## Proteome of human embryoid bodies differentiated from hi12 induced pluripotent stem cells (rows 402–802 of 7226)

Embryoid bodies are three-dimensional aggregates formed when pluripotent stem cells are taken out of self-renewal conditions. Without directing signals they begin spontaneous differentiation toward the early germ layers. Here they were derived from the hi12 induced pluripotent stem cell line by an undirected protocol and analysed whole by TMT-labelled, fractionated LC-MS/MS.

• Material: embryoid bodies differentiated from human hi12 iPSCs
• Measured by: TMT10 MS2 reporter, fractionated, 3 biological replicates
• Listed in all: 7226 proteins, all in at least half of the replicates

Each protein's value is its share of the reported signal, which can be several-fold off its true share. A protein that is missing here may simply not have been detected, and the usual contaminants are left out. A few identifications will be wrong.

402. PBRM1; 0.046%
403. CNOT1; 0.046%
404. NIPBL; 0.046%
405. NCAPH; 0.046%
406. PLCG1; 0.046%
407. ANLN; 0.046%
408. VARS1; 0.046%
409. RPL24; 0.046%
410. DDX18; 0.046%
411. RBM25; 0.046%
412. HMGB1/HMGB1P1; 0.046%
413. GOLGA2; 0.046%
414. KIF1A; 0.045%
415. MYO1B; 0.045%
416. TAGLN2; 0.045%
417. YWHAQ; 0.045%
418. HMGN2; 0.045%
419. NOP58; 0.045%
420. KARS1; 0.045%
421. CUL1; 0.045%
422. ARID1A; 0.045%
423. ZMYM3; 0.045%
424. CHD1; 0.045%
425. RSF1; 0.045%
426. ZC3H15; 0.045%
427. RAI14; 0.045%
428. CDC5L; 0.045%
429. EEF1D; 0.045%
430. PES1; 0.045%
431. RTF1; 0.045%
432. TPI1; 0.045%
433. CTTN; 0.045%
434. NUP205; 0.045%
435. LTA4H; 0.045%
436. CHAMP1; 0.045%
437. API5; 0.045%
438. UPF1; 0.044%
439. IARS1; 0.044%
440. ECPAS; 0.044%
441. NSF; 0.044%
442. DDX39B; 0.044%
443. AP2M1; 0.044%
444. SNRNP70; 0.044%
445. ITGB1; 0.044%
446. CACYBP; 0.044%
447. SRP68; 0.044%
448. NAT10; 0.044%
449. RPS2; 0.044%
450. SNW1; 0.044%
451. TRIP12; 0.044%
452. AP2A1; 0.044%
453. CNN2; 0.044%
454. ACACA; 0.044%
455. USP5; 0.044%
456. COPB2; 0.043%
457. GIGYF2; 0.043%
458. LASP1; 0.043%
459. IDH2; 0.043%
460. ENAH; 0.043%
461. HK1; 0.043%
462. RSL1D1; 0.043%
463. TUFM; 0.043%
464. CCDC88A; 0.043%
465. KIF11; 0.043%
466. RBM14; 0.043%
467. NSFL1C; 0.043%
468. DHX30; 0.043%
469. OGA; 0.043%
470. PDIA6; 0.043%
471. MAP7D1; 0.043%
472. HMGB2; 0.042%
473. PSMC2; 0.042%
474. DDX27; 0.042%
475. ABCE1; 0.042%
476. ATP5F1B; 0.042%
477. USP9X; 0.042%
478. TFRC; 0.042%
479. U2SURP; 0.042%
480. UBAP2L; 0.042%
481. DNM1L; 0.042%
482. CECR2; 0.042%
483. PLEKHA5; 0.042%
484. NSD2; 0.042%
485. RPS8; 0.041%
486. RPAP3; 0.041%
487. PLS3; 0.041%
488. RBM26; 0.041%
489. XPO1; 0.041%
490. ALDH18A1; 0.041%
491. PFKP; 0.041%
492. PSPC1; 0.041%
493. HELLS; 0.041%
494. GPI; 0.041%
495. UNC45A; 0.041%
496. MIA3; 0.041%
497. SH3PXD2B; 0.041%
498. TARS1; 0.041%
499. NCAPD2; 0.041%
500. SWAP70; 0.041%
501. MYO6; 0.041%
502. ZMYM2; 0.041%
503. PTK7; 0.041%
504. POLA1; 0.04%
505. PSMC5; 0.04%
506. CPSF1; 0.04%
507. HSPA2; 0.04%
508. RECQL; 0.04%
509. PSMC6; 0.04%
510. SHMT2; 0.04%
511. RPS19; 0.04%
512. UCHL1; 0.04%
513. RABEP1; 0.04%
514. ERC1; 0.04%
515. TNPO1; 0.04%
516. RBBP4; 0.04%
517. TBCB; 0.04%
518. SPTBN2; 0.04%
519. POLR2B; 0.04%
520. LAMC1; 0.04%
521. RPL7A; 0.04%
522. FXR1; 0.04%
523. DIS3; 0.04%
524. ATRX; 0.04%
525. TBCA; 0.04%
526. USP14; 0.04%
527. NME2; 0.039%
528. SART1; 0.039%
529. PCNP; 0.039%
530. TOMM70; 0.039%
531. ACADM; 0.039%
532. NUP98; 0.039%
533. AKAP13; 0.039%
534. RFC1; 0.039%
535. PYGB; 0.039%
536. CCAR1; 0.039%
537. RPS18; 0.039%
538. HNRNPH3; 0.039%
539. PSMC3; 0.039%
540. EDF1; 0.039%
541. MDH1; 0.039%
542. ADNP; 0.039%
543. MDC1; 0.039%
544. TRA2B; 0.039%
545. HMGCS1; 0.039%
546. SF3A1; 0.039%
547. PALLD; 0.038%
548. RALY; 0.038%
549. VAT1L; 0.038%
550. ATAD3B; 0.038%
551. PTBP1; 0.038%
552. CIT; 0.038%
553. UGP2; 0.038%
554. APEH; 0.038%
555. MARS1; 0.038%
556. ZMYM4; 0.038%
557. PPID; 0.038%
558. SMARCAD1; 0.038%
559. ZC3H13; 0.038%
560. EML4; 0.038%
561. RPL34; 0.038%
562. PUM1; 0.038%
563. MYO18A; 0.038%
564. RANGAP1; 0.038%
565. SAE1; 0.038%
566. EXOSC10; 0.038%
567. CKAP2; 0.038%
568. LIG3; 0.038%
569. HSD17B4; 0.038%
570. DHX29; 0.038%
571. USO1; 0.038%
572. SMARCC2; 0.037%
573. EIF4A3; 0.037%
574. FKBP10; 0.037%
575. ARHGAP35; 0.037%
576. GSPT1; 0.037%
577. NOP14; 0.037%
578. POLD1; 0.037%
579. PUF60; 0.037%
580. RRP12; 0.037%
581. CPSF6; 0.037%
582. DNAJA1; 0.037%
583. WNK1; 0.037%
584. OPA1; 0.037%
585. SRSF6; 0.037%
586. UGDH; 0.037%
587. FKBP4; 0.037%
588. ARCN1; 0.037%
589. RBM28; 0.037%
590. PPIB; 0.036%
591. CAPZB; 0.036%
592. HMMR; 0.036%
593. DIDO1; 0.036%
594. HEATR1; 0.036%
595. PABPN1; 0.036%
596. SUPT5H; 0.036%
597. PHB2; 0.036%
598. GLUD1; 0.036%
599. HECTD1; 0.036%
600. DDX42; 0.036%
601. RAN; 0.036%
602. RPL23A; 0.036%
603. PSMA6; 0.036%
604. LIMA1; 0.036%
605. CDC42BPB; 0.036%
606. ANP32A; 0.036%
607. PHF6; 0.036%
608. PRRC2A; 0.036%
609. CTPS1; 0.036%
610. GARS1; 0.036%
611. UHRF1; 0.036%
612. RPL10; 0.036%
613. GOT2; 0.036%
614. RANBP1; 0.036%
615. ZC3H18; 0.036%
616. RPS11; 0.036%
617. IMPDH2; 0.036%
618. DNTTIP2; 0.036%
619. ALPL; 0.036%
620. EWSR1; 0.036%
621. SNX6; 0.035%
622. PACSIN2; 0.035%
623. POR; 0.035%
624. RPL10A; 0.035%
625. PDHA1; 0.035%
626. UBR5; 0.035%
627. TRAP1; 0.035%
628. HARS1; 0.035%
629. APOE; 0.035%
630. HK2; 0.035%
631. ACTR3; 0.035%
632. PPIL4; 0.035%
633. PHF3; 0.035%
634. CORO1C; 0.035%
635. AP3B1; 0.035%
636. SNRPD2; 0.035%
637. DNAJC8; 0.035%
638. PRRC2B; 0.035%
639. CNDP2; 0.035%
640. RBM22; 0.035%
641. CALR; 0.035%
642. PNPT1; 0.035%
643. MYEF2; 0.035%
644. KIF23; 0.035%
645. PRKCSH; 0.035%
646. EPPK1; 0.035%
647. CTNNB1; 0.035%
648. PRMT5; 0.035%
649. KIF2A; 0.035%
650. AHCTF1; 0.035%
651. LRRC40; 0.035%
652. SACS; 0.034%
653. KIF15; 0.034%
654. PRPF3; 0.034%
655. RCN1; 0.034%
656. MTA1; 0.034%
657. HADHA; 0.034%
658. FANCI; 0.034%
659. PARD3; 0.034%
660. PAK2; 0.034%
661. HP1BP3; 0.034%
662. ANXA3; 0.034%
663. ARHGEF2; 0.034%
664. OLA1; 0.034%
665. RTRAF; 0.034%
666. SUGT1; 0.034%
667. CIP2A; 0.034%
668. CUL4B; 0.034%
669. G6PD; 0.034%
670. ASMTL; 0.034%
671. PRDX2; 0.034%
672. BUB3; 0.034%
673. LAP3; 0.034%
674. PNKP; 0.034%
675. ACTC1; 0.034%
676. ZNF462; 0.034%
677. FHL1; 0.034%
678. EHMT2; 0.034%
679. SH3GL1; 0.034%
680. PPFIA1; 0.034%
681. ANXA5; 0.034%
682. JUP; 0.034%
683. MTOR; 0.033%
684. PSMC1; 0.033%
685. SEPTIN11; 0.033%
686. EIF2S2; 0.033%
687. KPNA2; 0.033%
688. ZFR; 0.033%
689. H1-3; 0.033%
690. GTPBP4; 0.033%
691. GOLGA3; 0.033%
692. GEMIN5; 0.033%
693. PSMA1; 0.033%
694. MYO9B; 0.033%
695. ZRANB2; 0.033%
696. DSTN; 0.033%
697. PPP5C; 0.033%
698. UBA6; 0.033%
699. EIF4G3; 0.033%
700. MSI1; 0.033%
701. ITGAV; 0.033%
702. EIF3D; 0.033%
703. BZW2; 0.033%
704. DDX19A; 0.033%
705. SMARCA1; 0.033%
706. NNT; 0.033%
707. SNX2; 0.033%
708. NUP133; 0.033%
709. DLGAP5; 0.033%
710. SLC25A6; 0.032%
711. DEK; 0.032%
712. COLEC12; 0.032%
713. FERMT2; 0.032%
714. NAV1; 0.032%
715. RBM4; 0.032%
716. TPX2; 0.032%
717. FABP5; 0.032%
718. UTP20; 0.032%
719. FAF2; 0.032%
720. GRIPAP1; 0.032%
721. PSMA3; 0.032%
722. RPS16; 0.032%
723. HNRNPUL2; 0.032%
724. NARS1; 0.032%
725. AIMP1; 0.032%
726. TUT4; 0.032%
727. RPL11; 0.032%
728. NOL6; 0.032%
729. FNBP1L; 0.032%
730. EIF3H; 0.032%
731. CHD8; 0.032%
732. RBM12; 0.032%
733. BZW1; 0.032%
734. SRP54; 0.032%
735. SARNP; 0.032%
736. ASCC3; 0.032%
737. CBS; 0.032%
738. DLD; 0.032%
739. SCRIB; 0.032%
740. ILKAP; 0.032%
741. SYMPK; 0.032%
742. SLC25A3; 0.032%
743. MAT2A; 0.032%
744. MYBBP1A; 0.032%
745. IGF2BP2; 0.032%
746. CSTF3; 0.032%
747. FKBP3; 0.031%
748. EIF5; 0.031%
749. NUP50; 0.031%
750. MAP4K4; 0.031%
751. POLD3; 0.031%
752. ERP29; 0.031%
753. NCKAP1; 0.031%
754. FUS; 0.031%
755. SUB1; 0.031%
756. LUC7L3; 0.031%
757. RPS12; 0.031%
758. RPS15A; 0.031%
759. PABPC4; 0.031%
760. YTHDF2; 0.031%
761. ALDH9A1; 0.031%
762. NSUN2; 0.031%
763. NOC2L; 0.031%
764. PCBP2; 0.031%
765. DNAJA2; 0.031%
766. RPL28; 0.031%
767. EIF2S1; 0.031%
768. MPRIP; 0.031%
769. HNRNPF; 0.031%
770. APEX1; 0.031%
771. FEN1; 0.031%
772. CGNL1; 0.031%
773. CPSF2; 0.031%
774. SLC2A3/SLC2A14; 0.031%
775. CHCHD3; 0.031%
776. RUFY1; 0.031%
777. RBM6; 0.031%
778. NUP214; 0.031%
779. ST13/ST13P5; 0.031%
780. NOMO3; 0.031%
781. ABCF2; 0.031%
782. LAMA1; 0.031%
783. MTHFD1L; 0.031%
784. ZNF326; 0.031%
785. ACOT7; 0.031%
786. TUBB3; 0.031%
787. PODXL; 0.031%
788. PPIG; 0.031%
789. PSMD6; 0.031%
790. PIK3C2A; 0.03%
791. MAPRE1; 0.03%
792. LDHA; 0.03%
793. SAP18; 0.03%
794. AFG3L2; 0.03%
795. LARP1; 0.03%
796. TOR1AIP1; 0.03%
797. PRPF4; 0.03%
798. ZC3H11A; 0.03%
799. CELF1; 0.03%
800. RPL12; 0.03%
801. GNL2; 0.03%
802. SET/SETSIP; 0.03%